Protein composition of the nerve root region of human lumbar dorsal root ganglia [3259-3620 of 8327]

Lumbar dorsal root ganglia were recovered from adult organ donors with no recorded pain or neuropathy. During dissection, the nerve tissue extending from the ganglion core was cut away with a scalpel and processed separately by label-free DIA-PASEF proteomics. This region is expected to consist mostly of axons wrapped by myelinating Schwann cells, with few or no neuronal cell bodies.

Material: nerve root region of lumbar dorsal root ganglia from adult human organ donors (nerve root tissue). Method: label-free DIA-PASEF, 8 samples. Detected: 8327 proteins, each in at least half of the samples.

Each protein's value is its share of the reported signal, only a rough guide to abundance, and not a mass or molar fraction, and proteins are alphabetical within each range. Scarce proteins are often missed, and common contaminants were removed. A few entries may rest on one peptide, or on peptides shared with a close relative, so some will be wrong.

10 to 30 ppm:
  Protein AAR2 homolog (AAR2) [Q9Y312]
  ATP-binding cassette sub-family A member 2 (ABCA2) [Q9BZC7]
  sn-1-specific diacylglycerol lipase ABHD11 (ABHD11) [Q8NFV4]
  Isobutyryl-CoA dehydrogenase, mitochondrial (ACAD8) [Q9UKU7]
  Malonate--CoA ligase ACSF3, mitochondrial (ACSF3) [Q4G176]
  Acetyl-coenzyme A synthetase, cytoplasmic (ACSS2) [Q9NR19]
  ADAMTS-like protein 4 (ADAMTSL4) [Q6UY14]
  Adenylosuccinate lyase (ADSL) [P30566]
  1-acyl-sn-glycerol-3-phosphate acyltransferase delta (AGPAT4) [Q9NRZ5]
  Aldehyde dehydrogenase family 16 member A1 (ALDH16A1) [Q8IZ83]
  Chitobiosyldiphosphodolichol beta-mannosyltransferase (ALG1) [Q9BT22]
  GDP-Man:Man(3)GlcNAc(2)-PP-Dol alpha-1,2-mannosyltransferase (ALG11) [Q2TAA5]
  Anoctamin-10 (ANO10) [Q9NW15]
  Aldehyde oxidase (AOX1) [Q06278]
  Apolipoprotein A-II (APOA2) [P02652]
  Amyloid-beta precursor protein (APP) [P05067]
  ADP-ribosylation factor GTPase-activating protein 1 (ARFGAP1) [Q8N6T3]
  Brefeldin A-inhibited guanine nucleotide-exchange protein 2 (ARFGEF2) [Q9Y6D5]
  Rho GTPase-activating protein 35 (ARHGAP35) [Q9NRY4]
  Rho guanine nucleotide exchange factor 12 (ARHGEF12) [Q9NZN5]
  Rho guanine nucleotide exchange factor 17 (ARHGEF17) [Q96PE2]
  Rho guanine nucleotide exchange factor 2 (ARHGEF2) [Q92974]
  Rho guanine nucleotide exchange factor 37 (ARHGEF37) [A1IGU5]
  Armadillo repeat-containing X-linked protein 3 (ARMCX3) [Q9UH62]
  Arrestin-C (ARR3) [P36575]
  Tether containing UBX domain for GLUT4 (ASPSCR1) [Q9BZE9]
  Cysteine protease ATG4B (ATG4B) [Q9Y4P1]
  Ataxin-3 (ATXN3) [P54252]
  Tyrosine-protein kinase receptor UFO (AXL) [P30530]
  Beta-1,4-glucuronyltransferase 1 (B4GAT1) [O43505]
  BLOC-1-related complex subunit 6 (BORCS6) [Q96GS4]
  Biotinidase (BTD) [P43251]
  Transcription factor BTF3 (BTF3) [P20290]
  C2 domain-containing protein 2 (C2CD2) [Q9Y426]
  C4b-binding protein beta chain (C4BPB) [P20851]
  C5a anaphylatoxin chemotactic receptor 1 (C5AR1) [P21730]
  Calcium/calmodulin-dependent protein kinase type 1D (CAMK1D) [Q8IU85]
  Calcium/calmodulin-dependent protein kinase kinase 1 (CAMKK1) [Q8N5S9]
  Caskin-1 (CASKIN1) [Q8WXD9]
  Caspase-1 (CASP1) [P29466]
  Caspase-3 (CASP3) [P42574]
  Chromobox protein homolog 5 (CBX5) [P45973]
  CD109 antigen (CD109) [Q6YHK3]
  CD209 antigen (CD209) [Q9NNX6]
  Endosialin (CD248) [Q9HCU0]
  CD2-associated protein (CD2AP) [Q9Y5K6]
  Membrane cofactor protein (CD46) [P15529]
  CDC42 small effector protein 2 (CDC42SE2) [Q9NRR3]
  Cell division cycle 5-like protein (CDC5L) [Q99459]
  Cyclin-dependent kinase 4 (CDK4) [P11802]
  CUGBP Elav-like family member 2 (CELF2) [O95319]
  Chromodomain-helicase-DNA-binding protein 4 (CHD4) [Q14839]
  Cholinephosphotransferase 1 (CHPT1) [Q8WUD6]
  Citron Rho-interacting kinase (CIT) [O14578]
  C-type lectin domain family 11 member A (CLEC11A) [Q9Y240]
  Putative lipid scramblase CLPTM1 (CLPTM1) [O96005]
  CCR4-NOT transcription complex subunit 1 (CNOT1) [A5YKK6]
  Collagen alpha-1(III) chain (COL3A1) [P02461]
  Collectin-12 (COLEC12) [Q5KU26]
  COMM domain-containing protein 10 (COMMD10) [Q9Y6G5]
  COMM domain-containing protein 2 (COMMD2) [Q86X83]
  Carbamoyl-phosphate synthase [ammonia], mitochondrial (CPS1) [P31327]
  Cellular retinoic acid-binding protein 2 (CRABP2) [P29373]
  Rootletin (CROCC) [Q5TZA2]
  Cartilage-associated protein (CRTAP) [O75718]
  Casein kinase I isoform gamma-1 (CSNK1G1) [Q9HCP0]
  Carboxy-terminal domain RNA polymerase II polypeptide A small phosphatase 1 (CTDSP1) [Q9GZU7]
  Cathepsin F (CTSF) [Q9UBX1]
  Cathepsin K (CTSK) [P43235]
  Cullin-2 (CUL2) [Q13617]
  Cytoplasmic FMR1-interacting protein 2 (CYFIP2) [Q96F07]
  DDB1- and CUL4-associated factor 7 (DCAF7) [P61962]
  Dephospho-CoA kinase domain-containing protein (DCAKD) [Q8WVC6]
  Serine/threonine-protein kinase DCLK2 (DCLK2) [Q8N568]
  Triacylglycerol hydrolase DDHD2 (DDHD2) [O94830]
  ATP-dependent RNA helicase DDX18 (DDX18) [Q9NVP1]
  Nucleolar RNA helicase 2 (DDX21) [Q9NR30]
  Deoxyguanosine kinase, mitochondrial (DGUOK) [Q16854]
  Delta(24)-sterol reductase (DHCR24) [Q15392]
  GTP-binding protein Di-Ras2 (DIRAS2) [Q96HU8]
  DnaJ homolog subfamily C member 10 (DNAJC10) [Q8IXB1]
  DnaJ homolog subfamily C member 13 (DNAJC13) [O75165]
  Auxilin (DNAJC6) [O75061]
  Deoxyribonuclease-1-like 1 (DNASE1L1) [P49184]
  Dihydropyrimidine dehydrogenase [NADP(+)] (DPYD) [Q12882]
  Dr1-associated corepressor (DRAP1) [Q14919]
  Developmentally-regulated GTP-binding protein 1 (DRG1) [Q9Y295]
  Developmentally-regulated GTP-binding protein 2 (DRG2) [P55039]
  Cytoplasmic dynein 1 intermediate chain 1 (DYNC1I1) [O14576]
  Probable rRNA-processing protein EBP2 (EBNA1BP2) [Q99848]
  Enoyl-CoA delta isomerase 2 (ECI2) [O75521]
  Proteasome adapter and scaffold protein ECM29 (ECPAS) [Q5VYK3]
  Translation initiation factor eIF2B subunit epsilon (EIF2B5) [Q13144]
  Elongator complex protein 1 (ELP1) [O95163]
  Endoplasmic reticulum membrane protein complex subunit 7 (EMC7) [Q9NPA0]
  Ectonucleotide pyrophosphatase/phosphodiesterase family member 1 (ENPP1) [P22413]
  Ephrin type-B receptor 2 (EPHB2) [P29323]
  EPM2A-interacting protein 1 (EPM2AIP1) [Q7L775]
  Exocyst complex component 8 (EXOC8) [Q8IYI6]
  Oxaloacetate tautomerase FAHD1, mitochondrial (FAHD1) [Q6P587]
  Protein FAM177A1 (FAM177A1) [Q8N128]
  Protein FAM3C (FAM3C) [Q92520]
  Filamin-binding LIM protein 1 (FBLIM1) [Q8WUP2]
  High affinity immunoglobulin epsilon receptor subunit gamma (FCER1G) [P30273]
  High affinity immunoglobulin gamma Fc receptor I (FCGR1A) [P12314]
  L-fucose kinase (FCSK) [Q8N0W3]
  FYVE, RhoGEF and PH domain-containing protein 5 (FGD5) [Q6ZNL6]
  FK506-binding protein 15 (FKBP15) [Q5T1M5]
  Formin-like protein 3 (FMNL3) [Q8IVF7]
  Glutamate carboxypeptidase 2 (FOLH1) [Q04609]
  Fucose-1-phosphate guanylyltransferase (FPGT) [O14772]
  Protein furry homolog (FRY) [Q5TBA9]
  RNA-binding protein FXR2 (FXR2) [P51116]
  Gamma-aminobutyric acid receptor-associated protein-like 1 (GABARAPL1) [Q9H0R8]
  Galactose-3-O-sulfotransferase 4 (GAL3ST4) [Q96RP7]
  Galactocerebrosidase (GALC) [P54803]
  Neuromodulin (GAP43) [P17677]
  Elongation factor G, mitochondrial (GFM1) [Q96RP9]
  Alpha-galactosidase A (GLA) [P06280]
  Gephyrin (GPHN) [Q9NQX3]
  Protein GPR107 (GPR107) [Q5VW38]
  Beta-adrenergic receptor kinase 1 (GRK2) [P25098]
  Gasdermin-D (GSDMD) [P57764]
  Glycogen synthase kinase-3 alpha (GSK3A) [P49840]
  PTB domain-containing engulfment adapter protein 1 (GULP1) [Q9UBP9]
  Glycogen [starch] synthase, muscle (GYS1) [P13807]
  Histone H2B type 1-J (H2BC11) [P06899]
  Hyaluronan and proteoglycan link protein 2 (HAPLN2) [Q9GZV7]
  Hemoglobin subunit epsilon (HBE1) [P02100]
  Protein Hook homolog 3 (HOOK3) [Q86VS8]
  Putative heat shock protein HSP 90-alpha A4 (HSP90AA4P) [Q58FG1]
  Protein HTATIP2 (HTATIP2) [Q9BUP3]
  Interferon-induced protein with tetratricopeptide repeats 5 (IFIT5) [Q13325]
  Interferon alpha/beta receptor 1 (IFNAR1) [P17181]
  Immunoglobulin heavy variable 1-69 (IGHV1-69) [P01742]
  Immunoglobulin lambda variable 2-23 (IGLV2-23) [P01705]
  Immunoglobulin lambda variable 3-19 (IGLV3-19) [P01714]
  2-hydroxyacyl-CoA lyase 2 (ILVBL) [A1L0T0]
  Inosine-5'-monophosphate dehydrogenase 1 (IMPDH1) [P20839]
  Importin-4 (IPO4) [Q8TEX9]
  Interferon regulatory factor 3 (IRF3) [Q14653]
  Inositol 1,4,5-trisphosphate-gated calcium channel ITPR2 (ITPR2) [Q14571]
  Intersectin-2 (ITSN2) [Q9NZM3]
  Protein jagunal homolog 1 (JAGN1) [Q8N5M9]
  Junctional cadherin 5-associated protein (JCAD) [Q9P266]
  Junction plakoglobin (JUP) [P14923]
  BTB/POZ domain-containing protein KCTD4 (KCTD4) [Q8WVF5]
  Uncharacterized protein KIAA0930 (KIAA0930) [Q6ICG6]
  Importin subunit alpha-3 (KPNA4) [O00629]
  Importin subunit alpha-6 (KPNA5) [O15131]
  Dolichyl-diphosphooligosaccharide--protein glycosyltransferase subunit KCP2 (KRTCAP2) [Q8N6L1]
  Leukocyte-associated immunoglobulin-like receptor 1 (LAIR1) [Q6GTX8]
  Ragulator complex protein LAMTOR2 (LAMTOR2) [Q9Y2Q5]
  Galectin-8 (LGALS8) [O00214]
  LHFPL tetraspan subfamily member 6 protein (LHFPL6) [Q9Y693]
  Volume-regulated anion channel subunit LRRC8C (LRRC8C) [Q8TDW0]
  Leucine-rich repeat flightless-interacting protein 2 (LRRFIP2) [Q9Y608]
  E3 ubiquitin-protein ligase LRSAM1 (LRSAM1) [Q6UWE0]
  Luc7-like protein 3 (LUC7L3) [O95232]
  Lysosomal alpha-mannosidase (MAN2B1) [O00754]
  Microtubule-associated protein 2 (MAP2) [P11137]
  Mitogen-activated protein kinase kinase kinase kinase 4 (MAP4K4) [O95819]
  Myoglobin (MB) [P02144]
  Methylcrotonoyl-CoA carboxylase subunit alpha, mitochondrial (MCCC1) [Q96RQ3]
  Calcium uniporter protein, mitochondrial (MCU) [Q8NE86]
  Magnesium-dependent phosphatase 1 (MDP1) [Q86V88]
  MTOR-associated protein MEAK7 (MEAK7) [Q6P9B6]
  Alpha-1,3-mannosyl-glycoprotein 2-beta-N-acetylglucosaminyltransferase (MGAT1) [P26572]
  Tectonic-like complex member MKS1 (MKS1) [Q9NXB0]
  Motile sperm domain-containing protein 2 (MOSPD2) [Q8NHP6]
  Double-strand break repair protein MRE11 (MRE11) [P49959]
  Large ribosomal subunit protein uL22m (MRPL22) [Q9NWU5]
  Large ribosomal subunit protein bL9m (MRPL9) [Q9BYD2]
  Small ribosomal subunit protein mS22 (MRPS22) [P82650]
  Hepatocyte growth factor-like protein (MST1) [P26927]
  NADH-ubiquinone oxidoreductase chain 2 (MT-ND2) [P03891]
  Metastasis-associated protein MTA1 (MTA1) [Q13330]
  Serine/threonine-protein kinase mTOR (MTOR) [P42345]
  Myb-binding protein 1A (MYBBP1A) [Q9BQG0]
  Myosin-7 (MYH7) [P12883]
  Myosin-IIIb (MYO3B) [Q8WXR4]
  Nck-associated protein 1-like (NCKAP1L) [P55160]
  Neuronal calcium sensor 1 (NCS1) [P62166]
  NADH dehydrogenase [ubiquinone] 1 alpha subcomplex subunit 6 (NDUFA6) [P56556]
  NADH dehydrogenase [ubiquinone] 1 alpha subcomplex assembly factor 2 (NDUFAF2) [Q8N183]
  E3 ubiquitin-protein ligase NEDD4 (NEDD4) [P46934]
  Serine/threonine-protein kinase Nek6 (NEK6) [Q9HC98]
  Nexilin (NEXN) [Q0ZGT2]
  Cysteine desulfurase (NFS1) [Q9Y697]
  NLR family member X1 (NLRX1) [Q86UT6]
  Nucleolar and coiled-body phosphoprotein 1 (NOLC1) [Q14978]
  Probable aminopeptidase NPEPL1 (NPEPL1) [Q8NDH3]
  Nuclear receptor-binding protein (NRBP1) [Q9UHY1]
  Nardilysin (NRDC) [O43847]
  BDNF/NT-3 growth factors receptor (NTRK2) [Q16620]
  Cytosolic Fe-S cluster assembly factor NUBP2 (NUBP2) [Q9Y5Y2]
  NudC domain-containing protein 3 (NUDCD3) [Q8IVD9]
  Nuclear pore complex protein Nup153 (NUP153) [P49790]
  Nuclear pore complex protein Nup205 (NUP205) [Q92621]
  Nucleoporin p54 (NUP54) [Q7Z3B4]
  Opioid growth factor receptor (OGFR) [Q9NZT2]
  ORM1-like protein 3 (ORMDL3) [Q8N138]
  Oxysterol-binding protein-related protein 5 (OSBPL5) [Q9H0X9]
  Oxysterol-binding protein-related protein 9 (OSBPL9) [Q96SU4]
  Deubiquitinase OTUD6B (OTUD6B) [Q8N6M0]
  Prolyl 3-hydroxylase 1 (P3H1) [Q32P28]
  Serine/threonine-protein kinase PAK 4 (PAK4) [O96013]
  Protein mono-ADP-ribosyltransferase PARP9 (PARP9) [Q8IXQ6]
  Beta-parvin (PARVB) [Q9HBI1]
  Pre-B-cell leukemia transcription factor-interacting protein 1 (PBXIP1) [Q96AQ6]
  Proliferating cell nuclear antigen (PCNA) [P12004]
  Phosphatidylcholine transfer protein (PCTP) [Q9UKL6]
  Prenylcysteine oxidase 1-like (PCYOX1L) [Q8NBM8]
  Protein disulfide-isomerase A5 (PDIA5) [Q14554]
  Protein pelota homolog (PELO) [Q9BRX2]
  N-acetylmuramoyl-L-alanine amidase (PGLYRP2) [Q96PD5]
  Lysine-specific demethylase PHF2 (PHF2) [O75151]
  Phosphatidylinositol 4-kinase type 2-alpha (PI4K2A) [Q9BTU6]
  Phospholipase A and acyltransferase 3 (PLAAT3) [P53816]
  Tissue-type plasminogen activator (PLAT) [P00750]
  1-phosphatidylinositol 4,5-bisphosphate phosphodiesterase beta-3 (PLCB3) [Q01970]
  Pleckstrin homology domain-containing family F member 1 (PLEKHF1) [Q96S99]
  Phosphomannomutase 2 (PMM2) [O15305]
  Mitochondrial-processing peptidase subunit alpha (PMPCA) [Q10713]
  Pinin (PNN) [Q9H307]
  Protein O-glucosyltransferase 1 (POGLUT1) [Q8NBL1]
  Serum paraoxonase/lactonase 3 (PON3) [Q15166]
  Protein phosphatase 1G (PPM1G) [O15355]
  Protein phosphatase 1 regulatory subunit 12C (PPP1R12C) [Q9BZL4]
  Serine/threonine-protein phosphatase 2A 56 kDa regulatory subunit delta isoform (PPP2R5D) [Q14738]
  Serine/threonine-protein phosphatase 2A 56 kDa regulatory subunit epsilon isoform (PPP2R5E) [Q16537]
  Serine/threonine-protein phosphatase 6 regulatory subunit 3 (PPP6R3) [Q5H9R7]
  Lysosomal Pro-X carboxypeptidase (PRCP) [P42785]
  5'-AMP-activated protein kinase subunit beta-2 (PRKAB2) [O43741]
  Protein kinase C beta type (PRKCB) [P05771]
  Proline dehydrogenase 1, mitochondrial (PRODH) [O43272]
  Pre-mRNA-processing factor 40 homolog A (PRPF40A) [O75400]
  PRPF4B
  Polypyrimidine tract-binding protein 2 (PTBP2) [Q9UKA9]
  Polypyrimidine tract-binding protein 3 (PTBP3) [O95758]
  Prostaglandin E synthase 2 (PTGES2) [Q9H7Z7]
  Prostaglandin F2 receptor negative regulator (PTGFRN) [Q9P2B2]
  Tyrosine-protein phosphatase non-receptor type 6 (PTPN6) [P29350]
  Receptor-type tyrosine-protein phosphatase F (PTPRF) [P10586]
  Queuine tRNA-ribosyltransferase catalytic subunit 1 (QTRT1) [Q9BXR0]
  Ras-related protein Rab-31 (RAB31) [Q13636]
  Rab GTPase-binding effector protein 1 (RABEP1) [Q15276]
  Ras-related C3 botulinum toxin substrate 3 (RAC3) [P60763]
  Ran-binding protein 3 (RANBP3) [Q9H6Z4]
  Ras association domain-containing protein 5 (RASSF5) [Q8WWW0]
  RNA-binding protein 3 (RBM3) [P98179]
  RNA-binding protein 4 (RBM4) [Q9BWF3]
  RNA binding motif protein, X-linked-like-1 (RBMXL1) [Q96E39]
  Retinoid-binding protein 7 (RBP7) [Q96R05]
  Reticulophagy regulator 3 (RETREG3) [Q86VR2]
  Refilin-A (RFLNA) [Q6ZTI6]
  Man(5)GlcNAc(2)-PP-dolichol translocation protein RFT1 (RFT1) [Q96AA3]
  Regulator of cell cycle RGCC (RGCC) [Q9H4X1]
  Chaperone Ric-8A (RIC8A) [Q9NPQ8]
  E3 ubiquitin-protein ligase RNF213 (RNF213) [Q63HN8]
  E3 ubiquitin-protein ligase BRE1B (RNF40) [O75150]
  Large ribosomal subunit protein eL32 (RPL32) [P62910]
  Ribosomal protein S6 kinase alpha-3 (RPS6KA3) [P51812]
  U3 small nucleolar RNA-interacting protein 2 (RRP9) [O43818]
  RWD domain-containing protein 1 (RWDD1) [Q9H446]
  Serum amyloid A-2 protein (SAA2) [P0DJI9]
  Scaffold attachment factor B2 (SAFB2) [Q14151]
  Histone deacetylase complex subunit SAP130 (SAP130) [Q9H0E3]
  Histone deacetylase complex subunit SAP18 (SAP18) [O00422]
  Serine--tRNA ligase, mitochondrial (SARS2) [Q9NP81]
  Stearoyl-CoA desaturase (SCD) [O00767]
  Epimerase family protein SDR39U1 (SDR39U1) [Q9NRG7]
  Protein transport protein Sec16A (SEC16A) [O15027]
  SEC23-interacting protein (SEC23IP) [Q9Y6Y8]
  Protein transport protein Sec24B (SEC24B) [O95487]
  Selenide, water dikinase 1 (SEPHS1) [P49903]
  Neuronal-specific septin-3 (SEPTIN3) [Q9UH03]
  Protein Z-dependent protease inhibitor (SERPINA10) [Q9UK55]
  Plasma serine protease inhibitor (SERPINA5) [P05154]
  Splicing factor 3B subunit 6 (SF3B6) [Q9Y3B4]
  Small glutamine-rich tetratricopeptide repeat-containing protein beta (SGTB) [Q96EQ0]
  SH3 and PX domain-containing protein 2B (SH3PXD2B) [A1X283]
  Sonic hedgehog protein (SHH) [Q15465]
  Leucine-rich repeat protein SHOC-2 (SHOC2) [Q9UQ13]
  Sedoheptulokinase (SHPK) [Q9UHJ6]
  Sialate O-acetylesterase (SIAE) [Q9HAT2]
  NAD-dependent protein deacylase sirtuin-5, mitochondrial (SIRT5) [Q9NXA8]
  Solute carrier family 35 member F6 (SLC35F6) [Q8N357]
  Solute carrier family 41 member 1 (SLC41A1) [Q8IVJ1]
  Schlafen family member 5 (SLFN5) [Q08AF3]
  Stromal membrane-associated protein 2 (SMAP2) [Q8WU79]
  SWI/SNF-related matrix-associated actin-dependent regulator of chromatin subfamily E member 1 (SMARCE1) [Q969G3]
  VPS10 domain-containing receptor SorCS1 (SORCS1) [Q8WY21]
  Nuclear autoantigen Sp-100 (SP100) [P23497]
  Signal peptidase complex subunit 1 (SPCS1) [Q9Y6A9]
  Protein Spindly (SPDL1) [Q96EA4]
  Maspardin (SPG21) [Q9NZD8]
  Serine palmitoyltransferase 1 (SPTLC1) [O15269]
  Signal recognition particle subunit SRP54 (SRP54) [P61011]
  Signal transducing adapter molecule 2 (STAM2) [O75886]
  Serine/threonine-protein kinase 38 (STK38) [Q15208]
  Striatin-interacting protein 1 (STRIP1) [Q5VSL9]
  Striatin-3 (STRN3) [Q13033]
  Steryl-sulfatase (STS) [P08842]
  Syntaxin-2 (STX2) [P32856]
  Syntaxin-5 (STX5) [Q13190]
  Syntaxin-8 (STX8) [Q9UNK0]
  Syntaxin-binding protein 6 (STXBP6) [Q8NFX7]
  Small ubiquitin-related modifier 1 (SUMO1) [P63165]
  Transcription elongation factor SPT5 (SUPT5H) [O00267]
  ATP-dependent RNA helicase SUPV3L1, mitochondrial (SUPV3L1) [Q8IYB8]
  Synaptophysin (SYP) [P08247]
  Threonine--tRNA ligase 2, cytoplasmic (TARS3) [A2RTX5]
  TBC1 domain family member 9 (TBC1D9) [Q6ZT07]
  Transducin beta-like protein 2 (TBL2) [Q9Y4P3]
  Thromboxane-A synthase (TBXAS1) [P24557]
  Teneurin-2 (TENM2) [Q9NT68]
  Trans-Golgi network integral membrane protein 2 (TGOLN2) [O43493]
  Fructose-2,6-bisphosphatase TIGAR (TIGAR) [Q9NQ88]
  Mitochondrial import inner membrane translocase subunit Tim22 (TIMM22) [Q9Y584]
  Transducin-like enhancer protein 1 (TLE1) [Q04724]
  Transmembrane protein 11, mitochondrial (TMEM11) [P17152]
  Transmembrane protein 160 (TMEM160) [Q9NX00]
  DGAT1/2-independent enzyme synthesizing storage lipids (TMEM68) [Q96MH6]
  Transmembrane protein 87A (TMEM87A) [Q8NBN3]
  Transmembrane protein 9B (TMEM9B) [Q9NQ34]
  Trimethyllysine dioxygenase, mitochondrial (TMLHE) [Q9NVH6]
  Transmembrane and ubiquitin-like domain-containing protein 1 (TMUB1) [Q9BVT8]
  Thioredoxin-related transmembrane protein 2 (TMX2) [Q9Y320]
  Transportin-2 (TNPO2) [O14787]
  Thiamine pyrophosphokinase 1 (TPK1) [Q9H3S4]
  Trafficking protein particle complex subunit 3 (TRAPPC3) [O43617]
  Trafficking protein particle complex subunit 4 (TRAPPC4) [Q9Y296]
  Tripartite motif-containing protein 3 (TRIM3) [O75382]
  Tuberin (TSC2) [P49815]
  TSC22 domain family protein 1 (TSC22D1) [Q15714]
  Gamma-tubulin complex component 3 (TUBGCP3) [Q96CW5]
  Thioredoxin, mitochondrial (TXN2) [Q99757]
  U2 snRNP-associated SURP motif-containing protein (U2SURP) [O15042]
  Ubiquitin-associated and SH3 domain-containing protein A (UBASH3A) [P57075]
  Ubiquitin-protein ligase E3C (UBE3C) [Q15386]
  Ubiquitin carboxyl-terminal hydrolase isozyme L5 (UCHL5) [Q9Y5K5]
  Ufm1-specific protease 2 (UFSP2) [Q9NUQ7]
  Protein VAC14 homolog (VAC14) [Q08AM6]
  Vesicle-associated membrane protein 7 (VAMP7) [P51809]
  Vesicle-associated membrane protein 8 (VAMP8) [Q9BV40]
  Vacuolar protein sorting-associated protein 33A (VPS33A) [Q96AX1]
  VPS35 endosomal protein-sorting factor-like (VPS35L) [Q7Z3J2]
  Vacuolar protein-sorting-associated protein 36 (VPS36) [Q86VN1]
  Vam6/Vps39-like protein (VPS39) [Q96JC1]
  Vacuolar protein sorting-associated protein 45 (VPS45) [Q9NRW7]
  Vacuolar protein sorting-associated protein 52 homolog (VPS52) [Q8N1B4]
  Tryptophan--tRNA ligase, mitochondrial (WARS2) [Q9UGM6]
  WW domain-binding protein 11 (WBP11) [Q9Y2W2]
  WD repeat-containing protein 7 (WDR7) [Q9Y4E6]
  WD repeat-containing protein 91 (WDR91) [A4D1P6]
  Protein wntless homolog (WLS) [Q5T9L3]
  DNA repair protein complementing XP-C cells (XPC) [Q01831]
  5'-3' exoribonuclease 2 (XRN2) [Q9H0D6]
  YTH domain-containing protein 1 (YTHDC1) [Q96MU7]
  Zinc finger C2HC domain-containing protein 1A (ZC2HC1A) [Q96GY0]
  Zinc finger protein ZPR1 (ZPR1) [O75312]